== Proteins co-immunoprecipitated with casein kinase 1α from unstimulated human cells, against CK1α-knockout cells ==

Casein kinase 1α (CK1α, encoded by CSNK1A1) is a serine/threonine kinase. The study reports that it tunes the cGAS–STING pathway, which senses DNA in the cytosol and triggers interferon responses. CK1α was immunoprecipitated from wild-type human cultured cells at time zero of a time course, and the same procedure was run on CK1α-knockout cells to show what the antibody and beads capture without the kinase.

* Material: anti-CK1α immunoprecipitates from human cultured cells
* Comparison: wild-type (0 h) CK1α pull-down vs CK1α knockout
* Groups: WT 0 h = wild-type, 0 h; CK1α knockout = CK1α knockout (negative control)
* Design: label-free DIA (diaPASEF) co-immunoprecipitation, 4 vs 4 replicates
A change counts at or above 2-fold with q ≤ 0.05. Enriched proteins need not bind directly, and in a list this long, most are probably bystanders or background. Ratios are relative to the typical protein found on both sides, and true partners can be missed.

Of 3930 proteins compared, 117 were enriched.

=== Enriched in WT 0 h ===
* CSNK1A1 (Casein kinase I isoform alpha): 80-fold, 4/4 agree
* GAPVD1 (GTPase-activating protein and VPS9 domain-containing protein 1): 30-fold, 4/4 agree
* HNRNPR (Heterogeneous nuclear ribonucleoprotein R): 24-fold, 4/4 agree
* HNRNPC (Heterogeneous nuclear ribonucleoproteins C1/C2): 23-fold, 4/4 agree
* KHDRBS1 (KH domain-containing, RNA-binding, signal transduction-associated protein 1): 22-fold, 4/4 agree
* ILF3 (Interleukin enhancer-binding factor 3): 19-fold, 4/4 agree
* ILF2 (Interleukin enhancer-binding factor 2): 18-fold, 4/4 agree
* RBMX (RNA-binding motif protein, X chromosome): 14-fold, 4/4 agree
* RBMXL1 (RNA binding motif protein, X-linked-like-1): 12-fold, 2/2 agree
* FAM83H (Protein FAM83H): 11-fold, 4/4 agree
* HNRNPF (Heterogeneous nuclear ribonucleoprotein F): 6.6-fold, 4/4 agree
* RBM45 (RNA-binding protein 45): 6-fold, 4/4 agree
* SRSF9 (Serine/arginine-rich splicing factor 9): 5.6-fold, 4/4 agree
* FAM83D (Protein FAM83D): 5.5-fold, 4/4 agree
* RALY (RNA-binding protein Raly): 5.2-fold, 4/4 agree
* PIK3AP1 (Phosphoinositide 3-kinase adapter protein 1): 4.9-fold, 4/4 agree
* SAFB (Scaffold attachment factor B1): 4.8-fold, 4/4 agree
* AKAP8 (A-kinase anchor protein 8): 4.6-fold, 4/4 agree
* LRWD1 (Leucine-rich repeat and WD repeat-containing protein 1): 4.6-fold, 2/2 agree
* HNRNPDL (Heterogeneous nuclear ribonucleoprotein D-like): 4.3-fold, 4/4 agree
* DDX5 (Probable ATP-dependent RNA helicase DDX5): 4.2-fold, 4/4 agree
* RBM14 (RNA-binding protein 14): 4.2-fold, 4/4 agree
* AKAP8L (A-kinase anchor protein 8-like): 4.2-fold, 4/4 agree
* FAU (Ubiquitin-like FUBI-ribosomal protein eS30 fusion protein): 3.9-fold, 3/3 agree
* KLHL13 (Kelch-like protein 13): 3.6-fold, 4/4 agree
* HNRNPK (Heterogeneous nuclear ribonucleoprotein K): 3.5-fold, 4/4 agree
* HNRNPL (Heterogeneous nuclear ribonucleoprotein L): 3.4-fold, 4/4 agree
* DDX17 (Probable ATP-dependent RNA helicase DDX17): 3.4-fold, 4/4 agree
* IGF2BP2 (Insulin-like growth factor 2 mRNA-binding protein 2): 3.4-fold, 4/4 agree
* TNRC6A (Trinucleotide repeat-containing gene 6A protein): 3.3-fold, 4/4 agree
* PCK2 (Phosphoenolpyruvate carboxykinase [GTP], mitochondrial): 3.3-fold, 4/4 agree
* TUBG1 (Tubulin gamma-1 chain): 3.3-fold, 4/4 agree
* RASAL2 (Ras GTPase-activating protein nGAP): 3.2-fold, 4/4 agree
* MOV10 (Helicase MOV-10): 3.2-fold, 4/4 agree
* SEC16A (Protein transport protein Sec16A): 3.2-fold, 4/4 agree
* RPL36A (Large ribosomal subunit protein eL42): 3.2-fold, 3/3 agree
* TUBGCP2 (Gamma-tubulin complex component 2): 3.1-fold, 4/4 agree
* SAMHD1 (Deoxynucleoside triphosphate triphosphohydrolase SAMHD1): 3-fold, 4/4 agree
* ERBIN (Erbin): 3-fold, 2/2 agree
* KLHL26 (Kelch-like protein 26): 3-fold, 4/4 agree
* ARHGEF2 (Rho guanine nucleotide exchange factor 2): 3-fold, 4/4 agree
* DNM2 (Dynamin-2): 3-fold, 4/4 agree
* ABCB10 (ATP-binding cassette sub-family B member 10, mitochondrial): 2.9-fold, 4/4 agree
* PSMC1 (26S proteasome regulatory subunit 4): 2.9-fold, 4/4 agree
* YTHDF2 (YTH domain-containing family protein 2): 2.9-fold, 4/4 agree
* TUBB4A (Tubulin beta-4A chain): 2.8-fold, 3/3 agree
* HNRNPM (Heterogeneous nuclear ribonucleoprotein M): 2.8-fold, 4/4 agree
* APOBEC3G (DNA dC->dU-editing enzyme APOBEC-3G): 2.8-fold, 4/4 agree
* HNRNPA0 (Heterogeneous nuclear ribonucleoprotein A0): 2.8-fold, 4/4 agree
* DAZAP1 (DAZ-associated protein 1): 2.8-fold, 4/4 agree
* SYNCRIP (Heterogeneous nuclear ribonucleoprotein Q): 2.8-fold, 4/4 agree
* TUBA1A (Tubulin alpha-1A chain): 2.7-fold, 3/3 agree
* ITPR3 (Inositol 1,4,5-trisphosphate-gated calcium channel ITPR3): 2.7-fold, 4/4 agree
* CLPX (ATP-dependent clpX-like chaperone, mitochondrial): 2.6-fold, 4/4 agree
* TNRC6B (Trinucleotide repeat-containing gene 6B protein): 2.6-fold, 4/4 agree
* RCL1 (RNA 3'-terminal phosphate cyclase-like protein): 2.6-fold, 3/3 agree
* TNPO1 (Transportin-1): 2.6-fold, 4/4 agree
* ARGLU1 (Arginine and glutamate-rich protein 1): 2.6-fold, 4/4 agree
* COQ8A (Atypical kinase COQ8A, mitochondrial): 2.6-fold, 4/4 agree
* DDX21 (Nucleolar RNA helicase 2): 2.5-fold, 4/4 agree
* NOP58 (Nucleolar protein 58): 2.5-fold, 4/4 agree
* TIFAB (TRAF-interacting protein with FHA domain-containing protein B): 2.5-fold, 3/3 agree
* PSMC5 (26S proteasome regulatory subunit 8): 2.5-fold, 4/4 agree
* BRWD3 (Bromodomain and WD repeat-containing protein 3): 2.5-fold, 3/3 agree
* TAF15 (TATA-binding protein-associated factor 2N): 2.5-fold, 4/4 agree
* PSMC6 (26S proteasome regulatory subunit 10B): 2.5-fold, 4/4 agree
* PDK1 ([Pyruvate dehydrogenase (acetyl-transferring)] kinase isozyme 1, mitochondrial): 2.5-fold, 4/4 agree
* SERPINB10 (Serpin B10): 2.5-fold, 4/4 agree
* LONP1 (Lon protease homolog, mitochondrial): 2.5-fold, 4/4 agree
* C1QBP (Complement component 1 Q subcomponent-binding protein, mitochondrial): 2.4-fold, 4/4 agree
* HK1 (Hexokinase-1): 2.4-fold, 4/4 agree
* SNX9 (Sorting nexin-9): 2.4-fold, 4/4 agree
* Q6ZSR9 (Uncharacterized protein FLJ45252): 2.4-fold, 4/4 agree
* KIFAP3 (Kinesin-associated protein 3): 2.4-fold, 4/4 agree
* MATR3 (Matrin-3): 2.4-fold, 4/4 agree
* ZCCHC8 (Zinc finger CCHC domain-containing protein 8): 2.4-fold, 4/4 agree
* CYFIP2 (Cytoplasmic FMR1-interacting protein 2): 2.4-fold, 3/3 agree
* AHNAK (Neuroblast differentiation-associated protein AHNAK): 2.3-fold, 4/4 agree
* ATP5F1A (ATP synthase F(1) complex subunit alpha, mitochondrial): 2.3-fold, 4/4 agree
* YTHDF1 (YTH domain-containing family protein 1): 2.3-fold, 4/4 agree
* HNRNPAB (Heterogeneous nuclear ribonucleoprotein A/B): 2.3-fold, 4/4 agree
* PDHB (Pyruvate dehydrogenase E1 component subunit beta, mitochondrial): 2.3-fold, 4/4 agree
* CNDP2 (Cytosolic non-specific dipeptidase): 2.3-fold, 4/4 agree
* USP34 (Ubiquitin carboxyl-terminal hydrolase 34): 2.3-fold, 4/4 agree
* EWSR1 (RNA-binding protein EWS): 2.2-fold, 4/4 agree
* OAT (Ornithine aminotransferase, mitochondrial): 2.2-fold, 4/4 agree
* RBFOX2 (RNA binding protein fox-1 homolog 2): 2.2-fold, 3/3 agree
* VIM (Vimentin): 2.2-fold, 4/4 agree
* SERPINB8 (Serpin B8): 2.2-fold, 4/4 agree
* PSMC3 (26S proteasome regulatory subunit 6A): 2.2-fold, 4/4 agree
* PDPK1 (3-phosphoinositide-dependent protein kinase 1): 2.1-fold, 4/4 agree
* IQGAP1 (Ras GTPase-activating-like protein IQGAP1): 2.1-fold, 4/4 agree
* PAK2 (Serine/threonine-protein kinase PAK 2): 2.1-fold, 4/4 agree
* MFAP1 (Microfibrillar-associated protein 1): 2.1-fold, 4/4 agree
* HLTF (Helicase-like transcription factor): 2.1-fold, 4/4 agree
* SCYL1 (N-terminal kinase-like protein): 2.1-fold, 4/4 agree
* LENG8 (Leukocyte receptor cluster member 8): 2.1-fold, 4/4 agree
* TTC27 (Tetratricopeptide repeat protein 27): 2.1-fold, 4/4 agree
* SNW1 (SNW domain-containing protein 1): 2.1-fold, 4/4 agree
* CYP20A1 (Cytochrome P450 20A1): 2.1-fold, 4/4 agree
* MTREX (Exosome RNA helicase MTR4): 2.1-fold, 4/4 agree
* G3BP1 (Ras GTPase-activating protein-binding protein 1): 2.1-fold, 4/4 agree
* IPO5 (Importin-5): 2-fold, 4/4 agree
* SMPD4 (Sphingomyelin phosphodiesterase 4): 2-fold, 4/4 agree
* CNNM2 (Metal transporter CNNM2): 2-fold, 4/4 agree
* MRM3 (rRNA methyltransferase 3, mitochondrial): 2-fold, 4/4 agree
* AASDHPPT (L-aminoadipate-semialdehyde dehydrogenase-phosphopantetheinyl transferase): 2-fold, 4/4 agree
* TNPO3 (Transportin-3): 2-fold, 4/4 agree
* MCMBP (Mini-chromosome maintenance complex-binding protein): 2-fold, 4/4 agree
* FASTKD1 (FAST kinase domain-containing protein 1, mitochondrial): 2-fold, 4/4 agree
* NCF1B/NCF1 (Putative neutrophil cytosol factor 1B): 2-fold, 4/4 agree
* NSUN2 (RNA cytosine C(5)-methyltransferase NSUN2): 2-fold, 4/4 agree
* UBR1 (E3 ubiquitin-protein ligase UBR1): 2-fold, 4/4 agree
* TOP2B (DNA topoisomerase 2-beta): 2-fold, 4/4 agree

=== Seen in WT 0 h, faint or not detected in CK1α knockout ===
* FAM83G (Protein FAM83G): 4/4 replicates
* SNX24 (Sorting nexin-24): 4/4 replicates
* IGF2BP1 (Insulin-like growth factor 2 mRNA-binding protein 1): 4/4 replicates

FAM83D, FAM83G and FAM83H are among the enriched proteins; the FAM83 family contains domains known to anchor CK1 isoforms. Many heterogeneous nuclear ribonucleoproteins and other RNA-binding proteins (HNRNPC, HNRNPR, KHDRBS1, ILF2, ILF3, RBMX) are also enriched, and some of these may be bridged by RNA rather than bound directly. The knockout line is a separate clone, so a few differences could reflect clonal variation rather than binding.